## Protein FATTY ACID EXPORT 7 (FAX7) in Arabidopsis thaliana

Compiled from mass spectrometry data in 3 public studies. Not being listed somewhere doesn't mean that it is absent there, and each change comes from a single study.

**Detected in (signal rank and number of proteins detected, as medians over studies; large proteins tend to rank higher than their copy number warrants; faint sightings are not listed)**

- root — no. 4200 of 7300 (2 studies, 3500 to 4800)

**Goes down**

- Arabidopsis thaliana plants | nitrogen starvation vs control with nitrogen, in atg7 knockout | 2.4× (n=4)
- Arabidopsis thaliana plants | nitrogen starvation vs control with nitrogen, in atg8 nine-gene mutant | 1.9× (n=4)